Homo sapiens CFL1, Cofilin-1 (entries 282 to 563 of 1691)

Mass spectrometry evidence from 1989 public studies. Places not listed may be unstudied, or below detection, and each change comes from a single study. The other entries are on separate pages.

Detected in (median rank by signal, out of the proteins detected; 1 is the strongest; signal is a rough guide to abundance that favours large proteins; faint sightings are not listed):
- NCI-H1650 cells — rank 34 of 3300 (1 study)
- SK-N-SH cells — rank 34 of 3300 (1 study)
- CHLA-266 cells — rank 31 of 2700 (1 study)
- HK-2 cells (Homo sapiens with Severe acute respiratory syndrome coronavirus 2) — rank 39 of 4300 (1 study)
- cytotrophoblast progenitor cells — rank 32 of 2900 (1 study)
- HFE145 cells — rank 29 of 2400 (1 study)
- TIG-3 cells — rank 49 of 6700 (1 study)
- A2780 cells — rank 47 of 6100 (4 studies, 33 to 61)
- Kasumi-1 cells — rank 41 of 4500 (3 studies, 30 to 45)
- pluripotent stem cells — rank 46 of 5600 (1 study)
- colorectal tumor — rank 39 of 4000 (5 studies, 23 to 67)
- neutrophils — rank 33 of 2900 (5 studies, 21 to 1300)
- BE(2)-C cells — rank 46 of 5400 (2 studies, 28 to 63)
- MEG-01 cells — rank 53 of 7300 (2 studies, 5 to 100)
- HT-29 cells — rank 52 of 7100 (6 studies, 28 to 150)
- RKO cells — rank 45 of 5200 (9 studies, middle half 34 to 63)
- QBI-293 cells — rank 52 of 7000 (1 study)
- MKL-1 cells (Homo sapiens with Merkel cell polyomavirus) — rank 39 of 3900 (1 study)
- DKFZ-BT40 cells — rank 47 of 5600 (1 study)
- GAMG cells — rank 52 of 7000 (2 studies, 29 to 76)
- CCRF-CEM cells — rank 38 of 3600 (1 study)
- HFFF-TERT fibroblasts (Homo sapiens with human cytomegalovirus) — rank 48 of 5800 (1 study)
- HPAC cells — rank 31 of 2400 (3 studies, 25 to 62)
- sensorimotor cortex — rank 36 of 3200 (1 study)
- small intestine epithelium — rank 19 of 890 (1 study)
- mature scar — rank 24 of 1400 (1 study)
- THP-1 cells (Homo sapiens with Semliki Forest virus) — rank 45 of 4900 (1 study)
- melanoma — rank 55 of 7300 (3 studies, 39 to 140)
- epidermis of skin equivalent — rank 39 of 3700 (1 study)
- cultured cancer cells — rank 59 of 8300 (1 study)
- middle temporal gyrus — rank 37 of 3200 (1 study)
- HEK293 Flp-In cells — rank 60 of 8400 (1 study)
- RD cells — rank 58 of 7700 (2 studies, 24 to 91)
- 3D intestinal model (Homo sapiens with Entamoeba histolytica) — rank 23 of 1200 (1 study)
- striatum — rank 19 of 840 (1 study)
- PEO1 cells — rank 52 of 6300 (1 study)
- Ramos cells — rank 44 of 4500 (5 studies, 22 to 290)
- head and neck squamous cell carcinoma tumor — rank 63 of 9200 (1 study)
- U-937 cells — rank 46 of 4900 (7 studies, 23 to 98)
- imBMEP-A cells — rank 39 of 3500 (1 study)
- KM12SM cells — rank 54 of 6700 (1 study)
- frontal lobe — rank 36 of 3000 (1 study)
- ACHN cells — rank 39 of 3400 (1 study)
- gastric cancer cell lines — rank 58 of 7500 (1 study)
- pancreatic tumor epithelium — rank 38 of 3200 (1 study)
- U-87 MG cells — rank 48 of 5200 (4 studies, 28 to 280)
- myotubes — rank 34 of 2500 (3 studies, 29 to 56)
- colon mucosa — rank 42 of 3700 (4 studies, 23 to 64)
- neural stem cell spheroids — rank 35 of 2600 (1 study)
- WaGa cells (Homo sapiens with Merkel cell polyomavirus) — rank 44 of 4200 (1 study)
- Huh7 cells (Homo sapiens with Zika virus) — rank 29 of 1800 (1 study)
- SK-N-BE(2) cells (Homo sapiens with Human alphaherpesvirus 3) — rank 51 of 5600 (1 study)
- BT-549 cells — rank 52 of 5900 (4 studies, 37 to 150)
- HFE cells — rank 28 of 1700 (1 study)
- medial ganglionic eminence — rank 19 of 760 (1 study)
- 786-O cells — rank 28 of 1600 (3 studies, 26 to 170)
- pancreatic cancer cells — rank 55 of 6300 (3 studies, 16 to 340)
- CFPAC-1 cells — rank 32 of 2200 (2 studies, 28 to 37)
- H9 embryonic stem cells — rank 47 of 4600 (1 study)
- lentoid bodies — rank 65 of 8700 (1 study)
- OE19 cells — rank 40 of 3200 (1 study)
- enteroids — rank 56 of 6300 (1 study)
- bone marrow stromal cells — rank 38 of 2800 (2 studies, 36 to 39)
- JHOC-5 cells — rank 59 of 6900 (2 studies, 50 to 68)
- fibroblasts (Homo sapiens with Murine respirovirus) — rank 61 of 7300 (1 study)
- articular chondrocytes — rank 45 of 4000 (2 studies, 36 to 54)
- SiHa cells (Homo sapiens with Human papillomavirus type 16) — rank 45 of 3900 (1 study)
- NIH:OVCAR-3 cells — rank 51 of 4900 (1 study)
- neuroblastoma cells — rank 29 of 1600 (3 studies, 15 to 43)
- neural stem cells — rank 68 of 8400 (2 studies, 26 to 110)
- MKN cells — rank 35 of 2200 (1 study)
- NALM-6 cells — rank 67 of 8100 (1 study)
- intestinal epithelial cell monolayers — rank 55 of 5500 (1 study)
- B cells — rank 40 of 2900 (3 studies, 21 to 48)
- AML cells — rank 57 of 5800 (4 studies, 39 to 590)
- CaOV3 cells — rank 53 of 5000 (1 study)
- peripheral blood leukocytes — rank 48 of 4100 (1 study)
- MOLM-13 cells — rank 52 of 4800 (4 studies, 13 to 520)
- lateral ganglionic eminence — rank 21 of 770 (1 study)
- triple-negative breast cancer cells — rank 36 of 2300 (1 study)
- SKOV3-IP1 cells — rank 60 of 6300 (1 study)
- ileum — rank 45 of 3500 (1 study)
- MOLT-4 cells — rank 56 of 5600 (2 studies, 21 to 92)
- Huh7 cells (Homo sapiens with Poliovirus) — rank 32 of 1800 (1 study)
- LS180 cells — rank 79 of 11000 (1 study)
- induced neurons — rank 58 of 5900 (5 studies, 18 to 150)
- HCT116 cells — rank 54 of 5100 (34 studies, middle half 43 to 84)
- Hs 766T cells — rank 38 of 2400 (2 studies, 27 to 48)
- cultured breast cell line — rank 64 of 6900 (1 study)
- MIA PaCa-2 cells — rank 55 of 5100 (13 studies, middle half 36 to 100)
- organotypic epidermis — rank 63 of 6700 (1 study)
- ovarian tumor — rank 66 of 7300 (3 studies, 16 to 90)
- gingival epithelial cells — rank 26 of 1100 (1 study)
- U251 cells — rank 57 of 5400 (3 studies, 52 to 100)
- A431/CCKBR cells — rank 46 of 3500 (1 study)
- glioblastoma — rank 46 of 3400 (8 studies, middle half 39 to 72)
- femoral artery — rank 47 of 3600 (1 study)
- bronchial epithelial cells (Homo sapiens with Severe acute respiratory syndrome coronavirus 2) — rank 57 of 5400 (1 study)
- Huh7 cells — rank 63 of 6500 (14 studies, middle half 32 to 160)
- meibomian gland carcinoma cells — rank 48 of 3800 (1 study)
- SCC-25 cells — rank 45 of 3300 (1 study)
- synovial fibroblasts — rank 37 of 2200 (3 studies, 34 to 74)
- lung adenocarcinoma cells — rank 60 of 5600 (3 studies, 48 to 70)
- LN-18 cells — rank 38 of 2300 (1 study)
- THP-1 macrophages (Homo sapiens with Vaccinia virus) — rank 68 of 7200 (1 study)
- MDA-MB-468 cells — rank 60 of 5600 (5 studies, 26 to 79)
- A549 cells — rank 63 of 6200 (31 studies, middle half 44 to 79)
- tumor pericytes — rank 60 of 5600 (1 study)
- T24 cells — rank 44 of 3000 (3 studies, 33 to 57)
- Huh7 xenograft tumor (Homo sapiens with Mus musculus) — rank 54 of 4400 (1 study)
- colorectal adenoma — rank 59 of 5200 (2 studies, 46 to 72)
- iPSC-derived cortical neurons — rank 60 of 5500 (2 studies, 19 to 100)
- LS174T cells — rank 56 of 4700 (2 studies, 23 to 90)
- OE33 cells — rank 56 of 4600 (2 studies, 28 to 83)
- iPSC-derived neural cells — rank 75 of 8300 (1 study)
- spleen — rank 47 of 3200 (1 study)
- aortic smooth muscle cells — rank 60 of 5300 (1 study)
- LNCaP AI cells — rank 68 of 6700 (1 study)
- Ewing sarcoma xenograft tumors (Homo sapiens with Mus musculus) — rank 62 of 5600 (1 study)
- patient-derived glioblastoma cells — rank 53 of 4100 (1 study)
- kidney organoids — rank 52 of 3800 (2 studies, 36 to 67)
- NCI-H1975 cells — rank 62 of 5500 (2 studies, 46 to 77)
- cardiac fibroblasts — rank 47 of 3200 (2 studies, 24 to 70)
- A549 cells (Homo sapiens with Severe acute respiratory syndrome coronavirus 2) — rank 53 of 4100 (4 studies, 40 to 250)
- H4 neuroglioma cells — rank 49 of 3500 (1 study)
- subplate — rank 24 of 830 (1 study)
- bone marrow leukemic blasts — rank 39 of 2200 (1 study)
- H226 cells — rank 47 of 3100 (1 study)
- BJ fibroblasts — rank 42 of 2500 (1 study)
- podocytes — rank 44 of 2700 (2 studies, 13 to 74)
- A1847 cells — rank 56 of 4400 (1 study)
- iPSC-derived cardiomyocytes — rank 58 of 4600 (8 studies, middle half 32 to 94)
- 2-cell embryo — rank 66 of 6100 (1 study)
- olfactory neuroepithelial cells — rank 46 of 2900 (1 study)
- HepG2 cells — rank 65 of 5800 (21 studies, middle half 43 to 130)
- H4 cells — rank 61 of 5100 (1 study)
- pelvis — rank 63 of 5400 (1 study)
- SU.86.86 cells — rank 76 of 7900 (1 study)
- OSU-CLL cells — rank 25 of 840 (1 study)
- germinal vesicle oocytes — rank 67 of 6000 (1 study)
- amygdala — rank 36 of 1700 (1 study)
- granulosa cells — rank 55 of 4000 (4 studies, 42 to 61)
- myoblasts (Homo sapiens with Zika virus) — rank 50 of 3300 (1 study)
- A431 cells — rank 68 of 6200 (4 studies, 10 to 410)
- hESC-derived organoids — rank 74 of 7200 (1 study)
- PSN1 cells — rank 83 of 8900 (1 study)
- colon cancer cells — rank 69 of 6100 (1 study)
- KKU-100 cells — rank 10 of 130 (1 study)
- myoblasts — rank 46 of 2700 (2 studies, 43 to 49)
- IGROV1 cells — rank 64 of 5200 (1 study)
- RPE1 cells — rank 48 of 3000 (6 studies, 13 to 200)
- hepatic stellate cells — rank 72 of 6400 (1 study)
- A549-hACE2 cells (Homo sapiens with Severe acute respiratory syndrome coronavirus 2) — rank 74 of 6700 (1 study)
- HSMM-C3 cells — rank 58 of 4100 (1 study)
- T2 cells — rank 62 of 4700 (1 study)
- cerebellar white matter — rank 27 of 890 (1 study)
- bronchial epithelial cells — rank 55 of 3700 (3 studies, 38 to 55)
- A549 cells (Homo sapiens with Influenza A virus) — rank 76 of 7100 (4 studies, 35 to 370)
- cholangiocytes — rank 79 of 7500 (1 study)
- HSC-6 cells — rank 52 of 3200 (1 study)
- KM12L4a cells — rank 69 of 5600 (1 study)
- N/TERT keratinocytes — rank 63 of 4700 (1 study)
- menstrual blood-derived mesenchymal stem cells — rank 33 of 1300 (1 study)
- keratinocytes — rank 59 of 4100 (6 studies, 31 to 120)
- HCC1937 cells — rank 59 of 4100 (1 study)
- blood neutrophils — rank 54 of 3500 (10 studies, middle half 37 to 150)
- PC-3 cells — rank 67 of 5200 (9 studies, middle half 47 to 110)
- foreskin fibroblasts — rank 51 of 3000 (3 studies, 23 to 180)
- bronchial epithelial cells (Homo sapiens with Severe acute respiratory syndrome-related coronavirus) — rank 69 of 5400 (1 study)
- A549-hACE2 cells — rank 77 of 6700 (1 study)
- DKFZ-BT66 cells — rank 72 of 5700 (1 study)
- Flp-In T-REx 293 cells — rank 87 of 8300 (1 study)
- HBEC3-KT cells — rank 65 of 4600 (1 study)
- iPSC-derived endothelial cells — rank 79 of 6700 (1 study)
- PL45 cells — rank 48 of 2500 (1 study)
- OVSAHO cells — rank 68 of 5000 (1 study)
- SNU-475 cells — rank 31 of 1000 (1 study)
- 451Lu cells — rank 61 of 4000 (1 study)
- AMO-1 cells — rank 61 of 3900 (2 studies)
- HD-MB03 cells — rank 64 of 4300 (2 studies, 51 to 77)
- pancreatic tumor — rank 70 of 5100 (4 studies, 14 to 120)
- A549-ACE2 cells (Homo sapiens with Severe acute respiratory syndrome coronavirus 2) — rank 74 of 5700 (3 studies, 38 to 360)
- MD55A3 cells — rank 86 of 7700 (1 study)
- H1792 cells — rank 53 of 2900 (1 study)
- colorectal cancer organoids — rank 67 of 4600 (4 studies, 17 to 210)
- MCF7 and T47D cells — rank 85 of 7400 (1 study)
- NUGC cells — rank 47 of 2200 (1 study)
- SCC61 cells — rank 57 of 3300 (1 study)
- MCF10A cells — rank 58 of 3400 (11 studies, middle half 42 to 96)
- temporal lobe — rank 61 of 3800 (1 study)
- MAST109 cells — rank 93 of 8700 (1 study)
- HFFF-TERT fibroblasts (Homo sapiens with Vaccinia virus) — rank 83 of 6900 (2 studies, 48 to 120)
- Hs 578T cells — rank 75 of 5600 (2 studies, 73 to 77)
- A549-ACE2 cells (Homo sapiens with Severe acute respiratory syndrome-related coronavirus) — rank 76 of 5700 (1 study)
- WM-266-4 cells — rank 50 of 2500 (1 study)
- CHME3 cells — rank 62 of 3800 (1 study)
- fibroblasts — rank 76 of 5700 (6 studies, 37 to 250)
- MEL202 R625G-DEG cells — rank 90 of 7900 (1 study)
- VCaP cells — rank 86 of 7100 (1 study)
- alveolar type 2 epithelial cells — rank 52 of 2600 (1 study)
- A549-ACE2 cells — rank 77 of 5700 (3 studies, 36 to 420)
- nasal epithelium ALI culture — rank 67 of 4300 (1 study)
- skeletal muscle organoids — rank 31 of 920 (1 study)
- cardiac microtissue — rank 59 of 3300 (1 study)
- HFFF2 cells — rank 84 of 6700 (1 study)
- testicular peritubular cells — rank 35 of 1200 (1 study)
- dermal microvascular endothelial cells — rank 84 of 6700 (2 studies, 64 to 100)
- iPSC-derived retinal pigment epithelium — rank 90 of 7600 (1 study)
- KCNR cells — rank 97 of 8700 (1 study)
- 22Rv1 cells — rank 74 of 5100 (9 studies, middle half 35 to 110)
- proximal colon — rank 41 of 1600 (1 study)
- terminal ileum — rank 41 of 1500 (1 study)
- nasal epithelium ALI culture (Homo sapiens with Severe acute respiratory syndrome coronavirus 2) — rank 69 of 4300 (1 study)
- PC-3 and PC-3M cells — rank 54 of 2600 (1 study)
- brainstem organoids — rank 58 of 3000 (1 study)
- midbrain organoids — rank 70 of 4400 (2 studies, 48 to 92)
- ARPE-19 cells — rank 86 of 6600 (2 studies, 58 to 110)
- brain microvascular endothelial cells — rank 74 of 4900 (5 studies, 9 to 120)
- cerebellar cortex — rank 36 of 1100 (2 studies, 27 to 45)
- colon organoids — rank 62 of 3300 (3 studies, 28 to 67)
- HPDE cells — rank 54 of 2500 (1 study)
- U2OS cells — rank 75 of 4800 (20 studies, middle half 31 to 130)
- HEK293 cells — rank 77 of 5100 (51 studies, middle half 44 to 130)
- prostate tumor xenograft — rank 42 of 1500 (1 study)
- HFFF-TERT fibroblasts — rank 90 of 6900 (2 studies, 42 to 140)
- lung tumor — rank 75 of 4700 (5 studies, 31 to 91)
- iPSC-derived astrocytes — rank 90 of 6800 (3 studies, 11 to 270)
- kidney tubular epithelial cells — rank 110 of 9200 (1 study)
- substantia nigra — rank 63 of 3200 (4 studies, 41 to 110)
- PNT1A cells — rank 81 of 5300 (1 study)
- KMS-34 cells — rank 76 of 4700 (1 study)
- K562 cells — rank 86 of 5900 (24 studies, middle half 35 to 150)
- dorsal subventricular zone — rank 31 of 770 (1 study)
- lymph node — rank 50 of 2000 (1 study)
- dermal interstitial fluid — rank 40 of 1300 (1 study)
- distal colon — rank 45 of 1600 (1 study)
- macrophages — rank 68 of 3600 (2 studies, 11 to 130)
- HCCLM3 cells — rank 87 of 5800 (1 study)
- skin-derived mast cells — rank 73 of 4100 (1 study)
- lymphoblastoid cells — rank 69 of 3600 (2 studies, 66 to 72)
- coronary artery smooth muscle cells — rank 69 of 3600 (2 studies, 68 to 70)
- hippocampus — rank 74 of 4100 (4 studies, 19 to 420)
- cortical organoids — rank 80 of 4800 (5 studies, 22 to 270)
- HFF-1 cells (Homo sapiens with Human betaherpesvirus 5) — rank 82 of 5100 (1 study)
- T-REx-293 cells — rank 97 of 7100 (2 studies, 81 to 110)
- A-498 cells — rank 84 of 5300 (2 studies, 58 to 110)
- RERF-LC-KJ cells — rank 66 of 3300 (1 study)
- NCH82 cells — rank 59 of 2600 (1 study)
- gastric tumor tissue immune cells — rank 47 of 1600 (1 study)
- 2102Ep cells — rank 66 of 3200 (1 study)
- HepaRG cells — rank 55 of 2200 (3 studies, 42 to 220)
- U1 cells (Homo sapiens with Human immunodeficiency virus 1) — rank 94 of 6400 (1 study)
- thyroid gland — rank 74 of 4000 (3 studies, 41 to 200)
- ovarian clear cell carcinoma cells — rank 92 of 6100 (1 study)
- vertebra — rank 89 of 5700 (1 study)
- leukocytes — rank 35 of 880 (1 study)
- trophectoderm stem cells — rank 65 of 3000 (1 study)
- urothelial cells (Homo sapiens with BK polyomavirus) — rank 100 of 7500 (1 study)
- Mast97 cells — rank 110 of 8700 (1 study)
- skin fibroblasts — rank 74 of 3900 (10 studies, middle half 38 to 210)
- HEK293T cells — rank 80 of 4500 (49 studies, middle half 38 to 140)
- frontal cortex — rank 71 of 3500 (6 studies, 40 to 120)
- MDA-MB-231-LM2 cells — rank 90 of 5600 (1 study)
- HepAD38 cells — rank 80 of 4400 (1 study)
- pleura — rank 90 of 5500 (1 study)
- urothelial cells — rank 100 of 7500 (1 study)
- pancreatic ductal adenocarcinoma cells — rank 46 of 1400 (1 study)
- CD8+ CAR-T cells — rank 97 of 6400 (1 study)
- epithelial cells — rank 65 of 2900 (1 study)
- renal proximal tubular epithelial cells — rank 110 of 7500 (1 study)
- HEK293T cells (Homo sapiens with Human immunodeficiency virus 2) — rank 35 of 820 (1 study)
- valve interstitial cells — rank 110 of 7600 (1 study)
- oral squamous cell carcinoma — rank 84 of 4600 (1 study)
- thoracic aorta — rank 100 of 6800 (1 study)
- OCI cells — rank 67 of 2900 (1 study)
- fibroblastic foci — rank 56 of 2000 (2 studies, 23 to 89)
- 293T cells — rank 92 of 5400 (2 studies, 35 to 150)
- infrarenal aorta — rank 61 of 2300 (1 study)
- oral squamous cell carcinoma tissue — rank 52 of 1700 (1 study)
- endometrial stromal cells — rank 45 of 1300 (1 study)
- renal proximal tubular epithelial cells (Homo sapiens with BK polyomavirus) — rank 110 of 7500 (1 study)
- cerebral cortex — rank 86 of 4600 (6 studies, 25 to 200)